**Rattus norvegicus Vwa5a, von Willebrand factor A domain-containing protein 5A**

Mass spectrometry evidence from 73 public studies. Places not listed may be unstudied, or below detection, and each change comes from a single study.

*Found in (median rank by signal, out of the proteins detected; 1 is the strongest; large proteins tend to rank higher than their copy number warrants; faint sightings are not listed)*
* NR8383 macrophages: rank 160 of 1300 (1 study)
* NR8383 cells: rank 280 of 3700 (2 studies, 160 to 400)
* cultured neuronal cells: rank 470 of 6300 (1 study)
* C6 cells: rank 250 of 1300 (1 study)
* liver microtissues: rank 260 of 880 (1 study)
* cardiomyocytes: rank 470 of 3000 (3 studies, 440 to 620)
* biotube graft: rank 360 of 1600 (1 study)
* cardiomyocyte-neuron co-culture: rank 460 of 2500 (1 study)
* lung: rank 700 of 5100 (3 studies, 610 to 810)
* ovary: rank 490 of 2400 (1 study)
* neurointermediate lobe of pituitary: rank 860 of 7000 (1 study)
* PC12 cells: rank 550 of 2900 (2 studies, 120 to 980)
* trigeminal ganglion: rank 790 of 4800 (1 study)
* Sertoli cells: rank 760 of 4400 (1 study)
* bone marrow mesenchymal stromal cells: rank 1000 of 7300 (1 study)
* thymus: rank 850 of 3800 (1 study)
* bronchoalveolar lavage fluid: rank 460 of 1100 (1 study)
* submandibular gland: rank 1000 of 4700 (1 study)
* prostate: rank 980 of 3900 (1 study)
* liver: rank 920 of 3300 (13 studies, middle half 780 to 1000)
* astrocytes: rank 750 of 2200 (2 studies, 430 to 1100)
* kidney: rank 1000 of 4000 (6 studies, 890 to 1400)
* right atrium: rank 1200 of 5700 (1 study)
* oligodendrocyte precursor cells: rank 980 of 3400 (1 study)
* left atrium: rank 1300 of 5600 (1 study)
* cardiac fibroblasts: rank 1100 of 2800 (1 study)
* INS-1 cells: rank 1500 of 5000 (1 study)
* spleen: rank 1100 of 2600 (1 study)
* kidney tubules: rank 1800 of 5900 (1 study)
* spinal cord: rank 1700 of 5500 (4 studies, 1200 to 2500)
* INS-1 832/13 cells: rank 1300 of 3200 (1 study)
* atrial cardiomyocytes: rank 1600 of 4400 (1 study)
* left ventricle: rank 1900 of 5400 (1 study)
* right ventricle: rank 1900 of 5300 (1 study)
* glomerulus: rank 2100 of 6200 (1 study)
* primary hepatocytes: rank 1300 of 2200 (1 study)
* cochlea: rank 1400 of 2000 (1 study)
* testis: rank 1700 of 3000 (4 studies, 1400 to 2000)
* skeletal muscle: rank 1900 of 3400 (1 study)
* R28 cells: rank 2100 of 4200 (1 study)
* heart: rank 2200 of 4500 (6 studies, 1500 to 3000)
* lateral septum: rank 2100 of 3800 (1 study)
* heart left ventricle: rank 2300 of 3900 (1 study)
* hippocampus: rank 3400 of 8000 (3 studies, 2900 to 5500)
* frontal cortex: rank 3200 of 6700 (1 study)
* cerebellar white matter: rank 2800 of 4900 (1 study)
* cerebellum molecular layer: rank 3000 of 5100 (1 study)
* spermatids: rank 3000 of 4200 (1 study)
* medial prefrontal cortex: rank 3100 of 4500 (1 study)
* INS-1E cells: rank 5100 of 10000 (1 study)
* heart primordium: rank 4400 of 7200 (1 study)

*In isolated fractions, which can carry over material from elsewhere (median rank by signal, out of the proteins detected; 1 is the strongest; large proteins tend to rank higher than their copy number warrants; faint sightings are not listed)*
* cultured neuronal cells, culture medium: rank 250 of 2900 (1 study)
* PC12 cells, culture medium: rank 220 of 1600 (2 studies, 180 to 250)

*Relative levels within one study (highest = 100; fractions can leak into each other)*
* right atrium 100, left atrium 83, right ventricle 50, left ventricle 42
* lung 100, kidney 58, liver 53, spleen 38, down to brain 5
* lung 100, kidney 77, testis 28, skeletal muscle 25
* microvascular fragment spheroids 100, tumor cell spheroids 87, angiotumoroids 38
* fractions of INS-1E cells: cytoplasm 100, whole 41, nucleus 5, membranes 2

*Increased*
* NHE6 knockout vs wild type [hippocampus of young (1.5-month-old) male rats]: 1.6-fold (n=7)
* NHE6 knockout vs wild type [hippocampus of 8.5-month-old male rats]: 1.8-fold (n=7)
* Tbx18 transduction vs GFP transduction [neonatal rat ventricular myocytes in culture]: 1.3-fold (n=5)
* 6 days of differentiation vs undifferentiated [primary oligodendrocyte precursor cells from neonatal rat cortex, differentiated in culture]: 2.1-fold (n=2)
* infraorbital nerve chronic constriction injury (day 7) vs sham [trigeminal ganglia of adult male Sprague-Dawley rats]: 1.6-fold (n=3)

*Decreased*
* angiotumoroid (tumor cells plus microvascular fragments) vs tumor cell spheroid [angiotumoroids of primary rat breast tumor cells co-cultured with adipose-derived microvascular fragments in low-attachment culture vs spheroids of primary rat breast tumor cells grown in low-attachment culture]: 2.2-fold (n=4)
* angiotumoroid (tumor cells plus microvascular fragments) vs microvascular fragment spheroid [angiotumoroids of primary rat breast tumor cells co-cultured with adipose-derived microvascular fragments in low-attachment culture vs spheroids of rat adipose-derived microvascular fragments grown in low-attachment culture]: 2.4-fold (n=4)
* bile acid diet (1% w/w, 10 days) vs control diet [colonic epithelial cells isolated from male Wistar Munich rats]: 1.4-fold (n=5)

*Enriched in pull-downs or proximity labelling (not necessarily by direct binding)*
* AKAP2 immunoprecipitation vs control IgG [anti-AKAP2 immunoprecipitations from primary rat cardiac fibroblasts]: quantified only in AKAP2 IP (n=3)

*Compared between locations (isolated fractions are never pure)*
* cardiac fibroblasts vs cardiomyocytes [Rattus norvegicus]: 3.6-fold lower (n=3)
* cytoplasm vs total lysate [Rattus norvegicus INS-1E cells]: 1.8-fold higher (n=3)
* membrane fraction vs total lysate [Rattus norvegicus INS-1E cells]: 21-fold lower (n=3)
* nucleus vs total lysate [Rattus norvegicus INS-1E cells]: 8.4-fold lower (n=3)
* left atrium vs left ventricle [heart tissue of rats]: 2-fold higher (n=3)
* liver vs brain [Rattus norvegicus]: 8.8-fold higher (n=8, technical repeats)
* right atrium vs right ventricle [heart tissue of rats]: 2-fold higher (n=3)
* leg muscle vs kidney [Rattus norvegicus]: 2.6-fold lower (n=4)
* testis vs liver, both fresh frozen [Rattus norvegicus]: 2.5-fold lower (n=4)
* testis vs kidney [Rattus norvegicus]: 2.7-fold lower (n=4)